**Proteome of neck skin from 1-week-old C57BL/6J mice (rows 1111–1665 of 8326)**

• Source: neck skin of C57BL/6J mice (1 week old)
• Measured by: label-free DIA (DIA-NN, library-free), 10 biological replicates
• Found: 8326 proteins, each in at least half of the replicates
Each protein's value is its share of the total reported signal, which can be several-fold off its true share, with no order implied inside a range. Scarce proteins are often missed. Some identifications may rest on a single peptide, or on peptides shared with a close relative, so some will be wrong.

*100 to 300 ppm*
• Acads, Short-chain specific acyl-CoA dehydrogenase, mitochondrial
• Aco1, Cytoplasmic aconitate hydratase
• Adprh, ADP-ribosylhydrolase ARH1
• Adrm1, Proteasomal ubiquitin receptor ADRM1
• Aimp1, Aminoacyl tRNA synthase complex-interacting multifunctional protein 1
• Ak3, GTP:AMP phosphotransferase AK3, mitochondrial
• Alad, Delta-aminolevulinic acid dehydratase
• Alcam, CD166 antigen
• Aldh4a1, Delta-1-pyrroline-5-carboxylate dehydrogenase, mitochondrial
• Anp32e, Acidic leucine-rich nuclear phosphoprotein 32 family member E
• Ap1b1, AP-1 complex subunit beta-1
• Ap2a2, AP-2 complex subunit alpha-2
• Apmap, Adipocyte plasma membrane-associated protein
• Arhgef28, Rho guanine nucleotide exchange factor 28
• Arl6ip5, PRA1 family protein 3
• Arpc1a, Actin-related protein 2/3 complex subunit 1A
• Bcat2, Branched-chain-amino-acid aminotransferase, mitochondrial
• Bdh1, D-beta-hydroxybutyrate dehydrogenase, mitochondrial
• Capza1, F-actin-capping protein subunit alpha-1
• Cast, Calpastatin
• Cenpt, Centromere protein T
• Chmp2a, Charged multivesicular body protein 2a
• Cnpy2, Protein canopy homolog 2
• Col17a1, Collagen alpha-1(XVII) chain
• Cpt1a, Carnitine O-palmitoyltransferase 1, liver isoform
• Crkl, Crk-like protein
• Crnn, Cornulin
• Csnk1a1, Casein kinase I isoform alpha
• Ctsc, Dipeptidyl peptidase 1
• Ddi2, Protein DDI1 homolog 2
• Ddt, D-dopachrome decarboxylase
• Ddx21, Nucleolar RNA helicase 2
• Dhrs1, Dehydrogenase/reductase SDR family member 1
• Dpy30, Protein dpy-30 homolog
• Dpysl3, Dihydropyrimidinase-related protein 3
• Dsc1, Desmocollin-1
• Dsg1a, Desmoglein-1-alpha
• Dync1i2, Cytoplasmic dynein 1 intermediate chain 2
• Dynll1, Dynein light chain 1, cytoplasmic
• Eftud2, 116 kDa U5 small nuclear ribonucleoprotein component
• Elovl4, Very long chain fatty acid elongase 4
• Endou, Uridylate-specific endoribonuclease
• Far2, Fatty acyl-CoA reductase 2
• Farsb, Phenylalanine--tRNA ligase beta subunit
• Fbn2, Fibrillin-2
• Galk1, Galactokinase
• Gbp5, Guanylate-binding protein 5
• Get3, ATPase GET3
• Gm2a, Ganglioside GM2 activator
• Gnai3, Guanine nucleotide-binding protein G(i) subunit alpha-3
• Got1, Aspartate aminotransferase, cytoplasmic
• Grhpr, Glyoxylate reductase/hydroxypyruvate reductase
• H2bc26/H2bu2, Histone H2B type 3-B
• Haus4, HAUS augmin-like complex subunit 4
• Hm13, Signal peptide peptidase
• Hmga1, High mobility group protein HMG-I/HMG-Y
• Hspa2, Heat shock-related 70 kDa protein 2
• Iars1, Isoleucine--tRNA ligase, cytoplasmic
• Idi1, Isopentenyl-diphosphate Delta-isomerase 1
• Ifi30, Gamma-interferon-inducible lysosomal thiol reductase
• Ifitm3, Interferon-induced transmembrane protein 3
• Ilf2, Interleukin enhancer-binding factor 2
• Ilf3, Interleukin enhancer-binding factor 3
• Kif5b, Kinesin-1 heavy chain
• Klk10, Kallikrein j
• Krt34, Keratin, type I cuticular Ha4
• Krt77, Keratin, type II cytoskeletal 1b
• Krtap13-1, Keratin-associated protein 13-1
• Krtap15-1, Keratin-associated protein 15-1
• Lama4, Laminin subunit alpha-4
• Lamp1, Lysosome-associated membrane glycoprotein 1
• Lims1, LIM and senescent cell antigen-like-containing domain protein 1
• Loricrin, Loricrin
• Lsm3, U6 snRNA-associated Sm-like protein LSm3
• Lsm6, U6 snRNA-associated Sm-like protein LSm6
• Lsm8, U6 snRNA-associated Sm-like protein LSm8
• Luc7l2, Putative RNA-binding protein Luc7-like 2
• Mapk3, Mitogen-activated protein kinase 3
• Mcm2, DNA replication licensing factor MCM2
• Mcm3, DNA replication licensing factor MCM3
• Mcts1, Malignant T-cell-amplified sequence 1
• Me1, NADP-dependent malic enzyme
• Mfap4, Microfibril-associated glycoprotein 4
• Mlec, Malectin
• Mpdu1, Mannose-P-dolichol utilization defect 1 protein
• Mta2, Metastasis-associated protein MTA2
• Myh10, Myosin-10
• Naa15, N-alpha-acetyltransferase 15, NatA auxiliary subunit
• Ndufb3, NADH dehydrogenase [ubiquinone] 1 beta subcomplex subunit 3
• Ndufb8, NADH dehydrogenase [ubiquinone] 1 beta subcomplex subunit 8, mitochondrial
• Ndufs7, NADH dehydrogenase [ubiquinone] iron-sulfur protein 7, mitochondrial
• Ndufv3, NADH dehydrogenase [ubiquinone] flavoprotein 3, mitochondrial
• Nid2, Nidogen-2
• Nop58, Nucleolar protein 58
• Npepps, Puromycin-sensitive aminopeptidase
• Nptn, Neuroplastin
• Nsf, Vesicle-fusing ATPase
• Nup205, Nucleoporin 205
• Ostf1, Osteoclast-stimulating factor 1
• Oxsr1, Serine/threonine-protein kinase OSR1
• P3h1, Prolyl 3-hydroxylase 1
• Pabpn1, Polyadenylate-binding protein 2
• Paics, Bifunctional phosphoribosylaminoimidazole carboxylase/phosphoribosylaminoimidazole succinocarboxamide synthetase
• Palld, Palladin
• Pdcd11, Protein RRP5 homolog
• Pepd, Xaa-Pro dipeptidase
• Pfn2, Profilin-2
• Pgm1, Phosphoglucomutase-1
• Pgm2, Phosphopentomutase
• Plin3, Perilipin-3
• Por, NADPH--cytochrome P450 reductase
• Prmt5, Protein arginine N-methyltransferase 5
• Prpf8, Pre-mRNA-processing-splicing factor 8
• Prxl2b, Prostamide/prostaglandin F synthase
• Purb, Transcriptional regulator protein Pur-beta
• Pycr2, Pyrroline-5-carboxylate reductase 2
• Rab1b, Ras-related protein Rab-1B
• Rbbp4, Histone-binding protein RBBP4
• Rbx1, E3 ubiquitin-protein ligase RBX1
• Rcc1, Regulator of chromosome condensation
• Rer1, Protein RER1
• Rnaset2a/Rnaset2b, Ribonuclease T2-A
• Rpl39, Large ribosomal subunit protein eL39
• Rrp1, Ribosomal RNA processing protein 1 homolog A
• Ruvbl2, RuvB-like 2
• Sdc1, Syndecan-1
• Sec11a, Signal peptidase complex catalytic subunit SEC11A
• Snrnp200, U5 small nuclear ribonucleoprotein 200 kDa helicase
• Snrpf, Small nuclear ribonucleoprotein F
• Sod2, Superoxide dismutase [Mn], mitochondrial
• Spcs2, Signal peptidase complex subunit 2
• Spr, Sepiapterin reductase
• Strap, Serine-threonine kinase receptor-associated protein
• Supt16h, FACT complex subunit SPT16
• Supt6h, Transcription elongation factor SPT6
• Susd2, Sushi domain-containing protein 2
• Tacstd2, Tumor-associated calcium signal transducer 2
• Tgm1, Protein-glutamine gamma-glutamyltransferase K
• Thrap3, Thyroid hormone receptor-associated protein 3
• Timm13, Mitochondrial import inner membrane translocase subunit Tim13
• Tm9sf3, Transmembrane 9 superfamily member 3
• Tmed2, Transmembrane emp24 domain-containing protein 2
• Tnfaip8l1, Tumor necrosis factor alpha-induced protein 8-like protein 1
• Tnrc18, Trinucleotide repeat-containing gene 18 protein
• Tra2b, Transformer-2 protein homolog beta
• Tubal3, Tubulin alpha chain-like 3
• U2af1, Splicing factor U2AF 35 kDa subunit
• U2surp, U2 snRNP-associated SURP motif-containing protein
• Uba2, SUMO-activating enzyme subunit 2
• Uchl3, Ubiquitin carboxyl-terminal hydrolase isozyme L3
• Ugt1a6b, UDP-glucuronosyltransferase
• Umps, Uridine 5'-monophosphate synthase
• Usp9y, Ubiquitin carboxyl-terminal hydrolase 9Y
• Vcan, Versican core protein
• Vps26a, Vacuolar protein sorting-associated protein 26A

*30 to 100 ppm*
• 1810024B03Rik, RIKEN cDNA 1810024B03 gene
• Abcb6, ATP-binding cassette sub-family B member 6
• Abcb9, ABC-type oligopeptide transporter ABCB9
• Abcf2, ATP-binding cassette sub-family F member 2
• Acot1, Acyl-coenzyme A thioesterase 1
• Acot9, Acyl-coenzyme A thioesterase 9, mitochondrial
• Acp3, Prostatic acid phosphatase
• Acsf2, Medium-chain acyl-CoA ligase ACSF2, mitochondrial
• Acsl5, Long-chain-fatty-acid--CoA ligase 5
• Actl6a, Actin-like protein 6A
• Add1, Alpha-adducin
• Adh6b, Alcohol dehydrogenase 6B (class V)
• Afg2a, ATPase family gene 2 protein homolog A
• Agpat3, 1-acyl-sn-glycerol-3-phosphate acyltransferase gamma
• Ahcyl1, S-adenosylhomocysteine hydrolase-like protein 1
• Aldh3b1, Aldehyde dehydrogenase family 3 member B1
• Aldh9a1, 4-trimethylaminobutyraldehyde dehydrogenase
• Anxa11, Annexin A11
• Anxa9, Annexin A9
• Aox3, Aldehyde oxidase 3
• Ap1g1, AP-1 complex subunit gamma-1
• Ap2a1, AP-2 complex subunit alpha-1
• Apoh, Beta-2-glycoprotein 1
• Aprt, Adenine phosphoribosyltransferase
• Arap1, Arf-GAP with Rho-GAP domain, ANK repeat and PH domain-containing protein 1
• Arpc5l, Actin-related protein 2/3 complex subunit 5-like protein
• Asl, Argininosuccinate lyase
• Asph, Aspartyl/asparaginyl beta-hydroxylase
• Atp6ap1, V-type proton ATPase subunit S1
• Atrip, ATR-interacting protein
• B2m, Beta-2-microglobulin
• Basp1, Brain acid soluble protein 1
• Bclaf1, Bcl-2-associated transcription factor 1
• Bin1, Myc box-dependent-interacting protein 1
• Blvra, Biliverdin reductase A
• Bsg, Basigin
• Bzw2, eIF5-mimic protein 1
• C1qbp, Complement component 1 Q subcomponent-binding protein, mitochondrial
• C3, Complement C3
• Cab39, Calcium-binding protein 39
• Cacybp, Calcyclin-binding protein
• Cars1, Cysteine--tRNA ligase, cytoplasmic
• Casp3, Caspase-3
• Casq2, Calsequestrin-2
• Cbx3, Chromobox protein homolog 3
• Ccar1, Cell division cycle and apoptosis regulator protein 1
• Cdipt, CDP-diacylglycerol--inositol 3-phosphatidyltransferase
• Cdk16, Cyclin-dependent kinase 16
• Cdv3, Protein CDV3
• Cela3b, Chymotrypsin-like elastase family member 3B
• Celf1, CUGBP Elav-like family member 1
• Cept1, Choline/ethanolaminephosphotransferase 1
• Cfap184, Cilia- and flagella-associated protein 184
• Chchd3, MICOS complex subunit Mic19
• Chmp1a, Charged multivesicular body protein 1a
• Chmp1b1, Charged multivesicular body protein 1B1
• Chmp3, Charged multivesicular body protein 3
• Chp1, Calcineurin B homologous protein 1
• Clu, Clusterin
• Cnn2, Calponin-2
• Comt, Catechol O-methyltransferase
• Cope, Coatomer subunit epsilon
• Cops2, COP9 signalosome complex subunit 2
• Cops4, COP9 signalosome complex subunit 4
• Cops6, COP9 signalosome complex subunit 6
• Copz1, Coatomer subunit zeta-1
• Cpne1, Copine-1
• Cpsf1, Cleavage and polyadenylation specificity factor subunit 1
• Cpsf6, Cleavage and polyadenylation specificity factor subunit 6
• Crk, Adapter molecule crk
• Cryab, Alpha-crystallin B chain
• Csde1, Cold shock domain-containing protein E1
• Csnk2a1, Casein kinase II subunit alpha
• Csnk2b, Casein kinase II subunit beta
• Cspg4, Chondroitin sulfate proteoglycan 4
• Ctsl, Procathepsin L
• Cux1, Homeobox protein cut-like 1
• Cxcl15, C-X-C motif chemokine 15
• Cyp51a1, Lanosterol 14-alpha demethylase
• Cyrib, CYFIP-related Rac1 interactor B
• Dag1, Dystroglycan 1
• Dbnl, Drebrin-like protein
• Dctn3, Dynactin subunit 3
• Ddah1, N(G),N(G)-dimethylarginine dimethylaminohydrolase 1
• Ddah2, Putative hydrolase DDAH2
• Ddx19a, ATP-dependent RNA helicase DDX19A
• Ddx39a, ATP-dependent RNA helicase DDX39A
• Ddx46, Probable ATP-dependent RNA helicase DDX46
• Denr, Density-regulated protein
• Dhcr24, Delta(24)-sterol reductase
• Dnaja1, DnaJ homolog subfamily A member 1
• Dnajc8, DnaJ homolog subfamily C member 8
• Dnase2, Deoxyribonuclease-2-alpha
• Dnm1l, Dynamin-1-like protein
• Dnmt1, DNA (cytosine-5)-methyltransferase 1
• Dnpep, Aspartyl aminopeptidase
• Dnttip1, Deoxynucleotidyltransferase terminal-interacting protein 1
• Dpep1, Dipeptidase 1
• Dpp4, Dipeptidyl peptidase 4
• Drg1, Developmentally-regulated GTP-binding protein 1
• Drg2, Developmentally-regulated GTP-binding protein 2
• Dsc3, Desmocollin-3
• Dync1li1, Cytoplasmic dynein 1 light intermediate chain 1
• Dync1li2, Cytoplasmic dynein 1 light intermediate chain 2
• Dynlrb1, Dynein light chain roadblock-type 1
• Ech1, Delta(3,5)-Delta(2,4)-dienoyl-CoA isomerase, mitochondrial
• Eci1, Enoyl-CoA delta isomerase 1, mitochondrial
• Eed, Polycomb protein EED
• Efhd2, EF-hand domain-containing protein D2
• Ehd4, EH domain-containing protein 4
• Eif1, Eukaryotic translation initiation factor 1
• Eif1ax, Eukaryotic translation initiation factor 1A, X-chromosomal
• Eif2a, Eukaryotic translation initiation factor 2A
• Eif3j1/Eif3j2, Eukaryotic translation initiation factor 3 subunit J-A
• Eif4g2, Eukaryotic translation initiation factor 4 gamma 2
• Eif5, Eukaryotic translation initiation factor 5
• Eif5b, Eukaryotic translation initiation factor 5B
• Eln, Elastin
• Eloc, Elongin-C
• Emd, Emerin
• Emid1, EMI domain-containing protein 1
• Eny2, Transcription and mRNA export factor ENY2
• Epb41l2, Band 4.1-like protein 2
• Erbin, Erbin
• Erlin2, Erlin-2
• Esyt1, Extended synaptotagmin-1
• Etfdh, Electron transfer flavoprotein-ubiquinone oxidoreductase, mitochondrial
• Etnk2, Ethanolamine kinase 2
• Fam162a, Protein FAM162A
• Farsa, Phenylalanine--tRNA ligase alpha subunit
• Fen1, Flap endonuclease 1
• Fga, Fibrinogen alpha chain
• Fth1, Ferritin heavy chain
• Fxr1, RNA-binding protein FXR1
• Gar1, H/ACA ribonucleoprotein complex subunit 1
• Gatd3, Glutamine amidotransferase-like class 1 domain-containing protein 3, mitochondrial
• Gclc, Glutamate--cysteine ligase catalytic subunit
• Gdi1, Rab GDP dissociation inhibitor alpha
• Gja1, Gap junction alpha-1 protein
• Glg1, Golgi apparatus protein 1
• Gmfb, Glia maturation factor beta
• Gmps, GMP synthase [glutamine-hydrolyzing]
• Gna11, Guanine nucleotide-binding protein subunit alpha-11
• Gpr4, G-protein coupled receptor 4
• Gps1, COP9 signalosome complex subunit 1
• Gpx4, Phospholipid hydroperoxide glutathione peroxidase GPX4
• Grpel1, GrpE protein homolog 1, mitochondrial
• Gstz1, Maleylacetoacetate isomerase
• Gtf2i, General transcription factor II-I
• H1f10, H1 histone family, member X
• H2-L, H-2 class I histocompatibility antigen, L-D alpha chain
• Hk1, Hexokinase-1
• Hnrnph2, Heterogeneous nuclear ribonucleoprotein H2
• Hnrnpul1, Heterogeneous nuclear ribonucleoprotein U-like protein 1
• Hrnr, Hornerin
• Hsbp1, Heat shock factor-binding protein 1
• Hspb8, Heat shock protein beta-8
• Huwe1, E3 ubiquitin-protein ligase HUWE1
• Igf2r, Cation-independent mannose-6-phosphate receptor
• Ighg1, Ig gamma-1 chain C region, membrane-bound form
• Ilk, Scaffold protein ILK
• Impa1, Inositol monophosphatase 1
• Ipo7, Importin-7
• Ist1, IST1 homolog
• Isyna1, Inositol-3-phosphate synthase 1
• Itga6, Integrin alpha-6
• Kctd12, BTB/POZ domain-containing protein KCTD12
• Kdm3b, Lysine-specific demethylase 3B
• Kpna3, Importin subunit alpha-4
• Kpna4, Importin subunit alpha-3
• Krt31, Keratin, type I cuticular Ha1
• Krt87, Keratin, type II cuticular 87
• Lars1, Leucine--tRNA ligase, cytoplasmic
• Lin7c, Protein lin-7 homolog C
• Lipe, Hormone-sensitive lipase
• Lmnb2, Lamin-B2
• Lmo7, LIM domain only 7
• Lonp1, Lon protease homolog, mitochondrial
• Lpcat3, Lysophospholipid acyltransferase 5
• Lpp, Lipoma-preferred partner homolog
• Lrp1, Prolow-density lipoprotein receptor-related protein 1
• Lrpprc, Leucine-rich PPR motif-containing protein, mitochondrial
• Lrrc47, Leucine-rich repeat-containing protein 47
• Lsm7, U6 snRNA-associated Sm-like protein LSm7
• Lta4h, Leukotriene A-4 hydrolase
• Lypla1, Acyl-protein thioesterase 1
• M6pr, Cation-dependent mannose-6-phosphate receptor
• Mab21l4, Protein mab-21-like 4
• Magea6, MAGE family member A6
• Magt1, Dolichyl-diphosphooligosaccharide--protein glycosyltransferase subunit MAGT1
• Manf, Mesencephalic astrocyte-derived neurotrophic factor
• Maoa, Amine oxidase [flavin-containing] A
• Map2k1, Dual specificity mitogen-activated protein kinase kinase 1
• Mapk14, Mitogen-activated protein kinase 14
• Mapk6, Mitogen-activated protein kinase 6
• Mapkapk5, MAP kinase-activated protein kinase 5
• Marcksl1, MARCKS-related protein
• Mars1, Methionine--tRNA ligase, cytoplasmic
• Mat2b, Methionine adenosyltransferase 2 subunit beta
• Mcm4, DNA replication licensing factor MCM4
• Mcm5, DNA replication licensing factor MCM5
• Mcm6, DNA replication licensing factor MCM6
• Mcpt4, Mast cell protease 4
• Memo1, Protein MEMO1
• Metap2, Methionine aminopeptidase 2
• Mfap5, Microfibrillar-associated protein 5
• Mob1b/Mob1a, MOB kinase activator 1B
• Mob4, MOB-like protein phocein
• Mogs, Mannosyl-oligosaccharide glucosidase
• Mon2, Protein MON2 homolog
• Mpc1, Mitochondrial pyruvate carrier 1
• Mpc2, Mitochondrial pyruvate carrier 2
• Mrc1, Macrophage mannose receptor 1
• Mrpl11, Large ribosomal subunit protein uL11m
• Mrpl12, Large ribosomal subunit protein bL12m
• Mt-Cyb, Cytochrome b
• Mtch2, Mitochondrial carrier homolog 2
• Mtco1, Cytochrome c oxidase subunit 1
• Mtnd1, NADH-ubiquinone oxidoreductase chain 1
• Muc6, Mucin-6
• Myg1, MYG1 exonuclease
• Myh3, Myosin-3
• Myo1b, Unconventional myosin-Ib
• Myom2, Myomesin 2
• Myoz1, Myozenin-1
• Naga, Alpha-N-acetylgalactosaminidase
• Nccrp1, F-box only protein 50
• Ncstn, Nicastrin
• Ndufa10, NADH dehydrogenase [ubiquinone] 1 alpha subcomplex subunit 10, mitochondrial
• Ndufa11, NADH dehydrogenase [ubiquinone] 1 alpha subcomplex subunit 11
• Ndufa2, NADH dehydrogenase [ubiquinone] 1 alpha subcomplex subunit 2
• Ndufa7, NADH dehydrogenase [ubiquinone] 1 alpha subcomplex subunit 7
• Ndufa8, NADH dehydrogenase [ubiquinone] 1 alpha subcomplex subunit 8
• Ndufa9, NADH dehydrogenase [ubiquinone] 1 alpha subcomplex subunit 9, mitochondrial
• Ndufb4, NADH dehydrogenase [ubiquinone] 1 beta subcomplex subunit 4
• Ndufb5, NADH dehydrogenase [ubiquinone] 1 beta subcomplex subunit 5, mitochondrial
• Ndufb7, NADH dehydrogenase [ubiquinone] 1 beta subcomplex subunit 7
• Ndufb9, NADH dehydrogenase [ubiquinone] 1 beta subcomplex subunit 9
• Ndufs4, NADH dehydrogenase [ubiquinone] iron-sulfur protein 4, mitochondrial
• Ndufs5, NADH dehydrogenase [ubiquinone] iron-sulfur protein 5
• Ndufv2, NADH dehydrogenase [ubiquinone] flavoprotein 2, mitochondrial
• Nfix, Nuclear factor 1 X-type
• Nherf1, Na(+)/H(+) exchange regulatory cofactor NHE-RF1
• Nipsnap2, Protein NipSnap homolog 2
• Nmt1, Glycylpeptide N-tetradecanoyltransferase 1
• Nolc1, Nucleolar and coiled-body phosphoprotein 1
• Nsdhl, Sterol-4-alpha-carboxylate 3-dehydrogenase, decarboxylating
• Nsun2, RNA cytosine C(5)-methyltransferase NSUN2
• Nucb1, Nucleobindin-1
• Nudt3, Diphosphoinositol polyphosphate phosphohydrolase 1
• Nudt5, ADP-sugar pyrophosphatase
• Numa1, Nuclear mitotic apparatus protein 1
• Oplah, 5-oxoprolinase
• Ostc, Oligosaccharyltransferase complex subunit OSTC
• Otoa, Otoancorin
• P4ha2, Prolyl 4-hydroxylase subunit alpha-2
• Pak2, Serine/threonine-protein kinase PAK 2
• Pcyox1, Prenylcysteine oxidase 1
• Pdap1, 28 kDa heat- and acid-stable phosphoprotein
• Pdcd10, Programmed cell death protein 10
• Pdcd6, Programmed cell death protein 6
• Pfdn1, Prefoldin subunit 1
• Pfdn5, Prefoldin subunit 5
• Pfdn6, Prefoldin subunit 6
• Picalm, Phosphatidylinositol-binding clathrin assembly protein
• Pitpna, Phosphatidylinositol transfer protein alpha isoform
• Pitrm1, Presequence protease, mitochondrial
• Plch1, 1-phosphatidylinositol 4,5-bisphosphate phosphodiesterase eta-1
• Pmm2, Phosphomannomutase 2
• Pof1b, Protein POF1B
• Ppfibp1, Liprin-beta-1
• Ppih, Peptidyl-prolyl cis-trans isomerase H
• Ppil1, Peptidyl-prolyl cis-trans isomerase-like 1
• Ppp1r7, Protein phosphatase 1 regulatory subunit 7
• Pqbp1, Polyglutamine-binding protein 1
• Prelp, Prolargin
• Prkar2a, cAMP-dependent protein kinase type II-alpha regulatory subunit
• Prrc1, Protein PRRC1
• Psme3, Proteasome activator complex subunit 3
• Psph, Phosphoserine phosphatase
• Puf60, Poly(U)-binding-splicing factor PUF60
• Pycr3, Pyrroline-5-carboxylate reductase 3
• Q91V76, Ester hydrolase C11orf54 homolog
• Qdpr, Dihydropteridine reductase
• Qki, KH domain-containing RNA-binding protein QKI
• QNG1, Queuosine 5'-phosphate N-glycosylase/hydrolase
• Rab5a, Ras-related protein Rab-5A
• Rab5c, Ras-related protein Rab-5C
• Ranbp3, Ran-binding protein 3
• Rangap1, Ran GTPase-activating protein 1
• Rbm14, RNA-binding protein 14
• Rbmxl1, RNA binding motif protein, X-linked-like-1
• Rbp1, Retinol-binding protein 1
• Rexo2, Oligoribonuclease, mitochondrial
• Rhog, Rho-related GTP-binding protein RhoG
• Rnpep, Aminopeptidase B
• Rpl22l1, Ribosomal protein eL22-like 1
• Rras, Ras-related protein R-Ras
• Rras2, Ras-related protein R-Ras2
• Rrm1, Ribonucleoside-diphosphate reductase large subunit
• Ruvbl1, RuvB-like 1
• S100a13, Protein S100-A13
• Sacm1l, Phosphatidylinositol-3-phosphatase SAC1
• Safb, Scaffold attachment factor B1
• Samm50, Sorting and assembly machinery component 50 homolog
• Sdhc, Succinate dehydrogenase cytochrome b560 subunit, mitochondrial
• Sec13, Protein SEC13 homolog
• Serpinb1a, Leukocyte elastase inhibitor A
• Serpinc1, Antithrombin-III
• Sf1, Splicing factor 1
• Sf3a3, Splicing factor 3A subunit 3
• Sfxn3, Sideroflexin-3
• Sgpl1, Sphingosine-1-phosphate lyase 1
• Siah1a/Siah1b, E3 ubiquitin-protein ligase SIAH1A
• Skic8, Superkiller complex protein 8
• Slc25a1, Tricarboxylate transport protein, mitochondrial
• Slc25a12, Electrogenic aspartate/glutamate antiporter SLC25A12, mitochondrial
• Slc25a20, Mitochondrial carnitine/acylcarnitine carrier protein
• Slc25a24, Mitochondrial adenyl nucleotide antiporter SLC25A24
• Slc25a27, Mitochondrial uncoupling protein 4
• Slc27a4, Long-chain fatty acid transport protein 4
• Slc30a1, Proton-coupled zinc antiporter SLC30A1
• Slc7a5, Large neutral amino acids transporter small subunit 1
• Slc7a8, Large neutral amino acids transporter small subunit 2
• Smarcc2, SWI/SNF complex subunit SMARCC2
• Smc1a, Structural maintenance of chromosomes protein 1A
• Sncg, Gamma-synuclein
• Sntb2, Beta-2-syntrophin
• Snx1, Sorting nexin-1
• Snx5, Sorting nexin-5
• Snx6, Sorting nexin-6
• Spcs3, Signal peptidase complex subunit 3
• Sptbn2, Spectrin beta chain
• Srl, Sarcalumenin
• Srp54, Signal recognition particle subunit SRP54
• Srp9, Signal recognition particle 9 kDa protein
• Srrm2, Serine/arginine repetitive matrix protein 2
• Srrt, Serrate RNA effector molecule homolog
• Srsf10, Serine/arginine-rich splicing factor 10
• Ssbp1, Single-stranded DNA-binding protein, mitochondrial
• Stom, Stomatin
• Stt3b, Dolichyl-diphosphooligosaccharide--protein glycosyltransferase subunit STT3B
• Sult2b1, Sulfotransferase 2B1
• Syne2, Nesprin-2
• Tbcb, Tubulin-folding cofactor B
• Tcea1, Transcription elongation factor A protein 1
• Tcerg1, Transcription elongation regulator 1
• Tfg, TFG protein
• Thada, tRNA (32-2'-O)-methyltransferase regulator THADA
• Them5, Acyl-coenzyme A thioesterase THEM5
• Timm8a1, Mitochondrial import inner membrane translocase subunit Tim8 A
• Tjp2, Tight junction protein 2
• Tm9sf2, Transmembrane 9 superfamily member 2
• Tm9sf4, Transmembrane 9 superfamily member 4
• Tmed5, Transmembrane emp24 domain-containing protein 5
• Tmem254, Transmembrane protein 254
• Tmx3, Protein disulfide-isomerase TMX3
• Tnc, Tenascin
• Tnpo1, Transportin-1
• Tpd52, Tumor protein D52
• Tpd52l2, Tumor protein D54
• Tpp1, Tripeptidyl-peptidase 1
• Tpp2, Tripeptidyl-peptidase 2
• Trap1, Heat shock protein 75 kDa, mitochondrial
• Trappc3, Trafficking protein particle complex subunit 3
• Trex2, Three prime repair exonuclease 2
• Trim56, E3 ubiquitin-protein ligase TRIM56
• Try10, Trypsin 10
• Tuba8, Tubulin alpha-8 chain
• Twf1, Twinfilin-1
• Txnrd1, Thioredoxin reductase 1, cytoplasmic
• Ube2z, Ubiquitin-conjugating enzyme E2 Z
• Ublcp1, Ubiquitin-like domain-containing CTD phosphatase 1
• Ubtf, Nucleolar transcription factor 1
• Uchl5, Ubiquitin carboxyl-terminal hydrolase isozyme L5
• Ufc1, Ubiquitin-fold modifier-conjugating enzyme 1
• Ufd1, Ubiquitin recognition factor in ER-associated degradation protein 1
• Ufm1, Ubiquitin-fold modifier 1
• Ugp2, UTP--glucose-1-phosphate uridylyltransferase
• Uso1, General vesicular transport factor p115
• Usp14, Ubiquitin carboxyl-terminal hydrolase 14
• Usp7, Ubiquitin carboxyl-terminal hydrolase 7
• Vasp, Vasodilator-stimulated phosphoprotein
• Vma21, Vacuolar ATPase assembly integral membrane protein Vma21
• Vps13b, Intermembrane lipid transfer protein VPS13B
• Vps25, Vacuolar protein-sorting-associated protein 25
• Vrk2, Serine/threonine-protein kinase VRK2
• Vta1, Vacuolar protein sorting-associated protein VTA1 homolog
• Wars1, Tryptophan--tRNA ligase, cytoplasmic
• Wls, Protein wntless homolog
• Xdh, Xanthine dehydrogenase/oxidase
• Xpnpep1, Xaa-Pro aminopeptidase 1
• Yap1, Transcriptional coactivator YAP1
• Ybx1, Y-box-binding protein 1
• Ykt6, Synaptobrevin homolog YKT6
• Zfhx4, Zinc finger homeobox protein 4
• Znf185, Zinc finger protein 185
• Znf207, BUB3-interacting and GLEBS motif-containing protein ZNF207
• Znf706, Zinc finger protein 706
• Zyx, Zyxin